MAH20.14 (Calcium-binding EF hand family protein), Arabidopsis thaliana

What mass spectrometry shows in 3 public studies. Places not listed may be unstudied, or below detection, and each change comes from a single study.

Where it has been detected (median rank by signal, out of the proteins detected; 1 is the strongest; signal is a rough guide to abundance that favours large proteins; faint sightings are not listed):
  whole plant	#3000 of 10000 (1 study)
  mature pollen	#1800 of 3700 (1 study)
  seed	#3900 of 7800 (1 study)